Title: Homo sapiens PRELID3B (PRELI domain containing protein 3B)

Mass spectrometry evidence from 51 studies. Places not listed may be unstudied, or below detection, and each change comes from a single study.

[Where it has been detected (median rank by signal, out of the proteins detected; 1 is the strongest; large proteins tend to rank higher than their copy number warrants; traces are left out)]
• prostate cancer cells  no. 1500 of 4500 (2 studies, 850 to 2200)
• stratum corneum  no. 2000 of 3500 (1 study)
• RC-K8 cells  no. 4100 of 7800 (1 study)
• Flp-In T-REx 293 cells  no. 4800 of 8300 (1 study)
• MIA PaCa-2 cells  no. 5000 of 8600 (1 study)
• HT-1080 cells  no. 5200 of 8200 (1 study)
• NCI-H1568 cells  no. 5000 of 7200 (1 study)
• HCT116 cells  no. 5800 of 9600 (2 studies, 5600 to 6000)
• MCF-7 cells  no. 5300 of 7800 (5 studies, 3200 to 6100)
• CD4+ T cells  no. 5300 of 7700 (1 study)
• HAP1 cells  no. 5700 of 8600 (3 studies, 4700 to 6400)
• HEK293 Flp-In cells  no. 5800 of 8400 (1 study)
• lymphoma cell lines  no. 6100 of 9100 (1 study)
• T-REx-293 cells  no. 6100 of 8900 (1 study)
• MDA-MB-468 cells  no. 7200 of 11000 (1 study)

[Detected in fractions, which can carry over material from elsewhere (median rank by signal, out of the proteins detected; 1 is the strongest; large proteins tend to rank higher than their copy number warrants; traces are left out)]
• HEK293T cells, mitochondria  no. 840 of 2900 (1 study)

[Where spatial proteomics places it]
• nucleus  NCI-H727 cells
• mitochondrion  HEK293 cells

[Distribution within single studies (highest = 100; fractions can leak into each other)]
• HCC1954 cells 100, SK-BR-3 cells 78, MCF7 cells 78, LCC2 cells 70, down to HCC1187 cells 37
• MCF7 cells 100, SUM149PT cells 91, HCC1419 cells 60, MDA-MB-157 cells 58, down to BT-20 cells 52

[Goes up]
• A922500 (DGAT1 inhibitor, 72 h) vs untreated [human A375 melanoma cells]: 3x (n=3)
• riboflavin-deficient vs 1 µM riboflavin medium, 96 h [human A375 melanoma cells]: 1.5x (n=5)
• STM METTL3 inhibitor vs DMSO [cultured human cells]: 1.4x (n=4)
• YME1L siRNA vs control siRNA, in wild type [mitochondria isolated from human HEK293 cells]: 3.7x (n=3)
• YME1L siRNA vs control siRNA, in Tim8b knockout [mitochondria isolated from human HEK293 cells]: 3.9x (n=3)
• large cell neuroendocrine carcinoma vs adenocarcinoma [early-stage non-small cell lung cancer tumours]: 1.4x (n=10)
• co-culture with neural progenitor cells vs spheroids alone [human MCF-7 breast cancer cells FACS-sorted from 3D spheroids]: 1.7x (n=4)
• β-boswellic acid (50 µM, 48 h) vs untreated [human PC-3 prostate cancer cells]: 1.9x (n=3)
• rosiglitazone vs DMSO (8 days) [in vitro differentiated human SGBS adipocytes]: 2.5x (n=3)
• 10 µM TBBPA vs DMSO (8 days) [in vitro differentiated human SGBS adipocytes]: 5.4x (n=4)
• 10 µM TBBPS vs DMSO (8 days) [in vitro differentiated human SGBS adipocytes]: 3.1x (n=4)
• 10 µM TCBPA vs DMSO (8 days) [in vitro differentiated human SGBS adipocytes]: 4.1x (n=4)
• 10 µM TCBPS vs DMSO (8 days) [in vitro differentiated human SGBS adipocytes]: 1.9x (n=4)
• abrocitinib 4 weeks vs before treatment, lesional skin [skin tape strips from adults with moderate-to-severe atopic dermatitis, abrocitinib arm]: 1.8x (n=11)
• CDS2 knockout vs control sgRNA [human SK-MEL-2 melanoma cells]: 1.9x (n=4)
• temozolomide for 21 days vs untreated [human U251 glioblastoma cells under continuous temozolomide treatment]: 3.6x (n=5)

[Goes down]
• BRAF-inhibitor-resistant A375R vs parental A375, both DMSO-treated [BRAF-inhibitor-resistant human A375R melanoma cells selected with PLX4032 vs human A375 melanoma cells]: 1.8x (n=4)
• A. baumannii outer membrane vesicles (100 μg/ml, 3 h) vs PBS [human A549 lung epithelial cells]: 7.9x (n=5)
• covalent PIN1 inhibitor CL41 vs DMSO [cultured human cells]: 1.6x (n=2)
• auxin-induced UPF1 depletion (18 h) vs DMSO [human HCT116 cells with auxin-inducible degron-tagged UPF1]: 1.7x (n=5)
• MG132 vs untreated, in wild type [mitochondria isolated from human HEK293 cells]: 2.7x (n=3)
• COX6B1 knockout vs wild type [human HEK293 cells]: quantified only in Wild type (n=3)
• narciclasine (24 h) vs DMSO [human HMC3 microglial cells]: 1.7x (n=3)
• Torin2 (24 h) vs DMSO [human HMC3 microglial cells]: 1.6x (n=3)
• serum starvation (0.01% FBS, 1 day) vs complete medium [proliferative early-passage human IMR90 lung fibroblasts]: quantified only in untreated (n=3)
• 10 nM R1881 vs ethanol vehicle [human LNCaP cells grown in charcoal-stripped serum medium]: 1.8x (n=3)
• talazoparib (50 nM, 48 h) vs DMSO [human MEL202 uveal melanoma cells with SF3B1 R625G mutation]: 1.3x (n=3)
• YKL-06-102 (24 h) vs DMSO [human MM.1S multiple myeloma cells]: 1.5x (n=2)
• IFN-γ (24 h) vs no IFN-γ, both with negative control siRNA [human NCI-H1944 lung adenocarcinoma cells]: 1.3x (n=3)
• IFN-γ (24 h) vs no IFN-γ, both with PTP4A1 siRNA [human NCI-H1944 lung adenocarcinoma cells]: 1.5x (n=3)
• wheldone (1 µM, 24 h) vs DMSO [human OV81.2 ovarian cancer cells]: 1.6x (n=3)
• RMC-7977 (168 h) vs DMSO [human PANC-1 pancreatic cancer cells]: 1.8x (n=3)
• 500 nM brequinar (24 h) vs DMSO [human PaTu-8902 pancreatic cancer cells]: 1.4x (n=3)
• 5 uM brequinar (24 h) vs DMSO [human PaTu-8902 pancreatic cancer cells]: 2x (n=3)
• 500 nM brequinar (24 h) vs DMSO [human PaTu-8988T pancreatic cancer cells]: 1.6x (n=3)
• 5 uM brequinar (24 h) vs DMSO [human PaTu-8988T pancreatic cancer cells]: 2.9x (n=3)
• hypoxia vs normoxia, both at pH 7.4 [human SW1222 colorectal cancer cells]: 1.8x (n=3)
• hypoxia vs normoxia, both at pH 6.4 [human SW1222 colorectal cancer cells]: 1.9x (n=3)
• SW620 vs SW480 cells [human SW620 colorectal adenocarcinoma cells vs human SW480 colorectal adenocarcinoma cells]: 1.5x (n=3)

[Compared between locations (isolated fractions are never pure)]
• MoVes vs small EVs [extracellular vesicles from human MDA-MB-231 breast cancer cells]: 3.8x higher (n=3)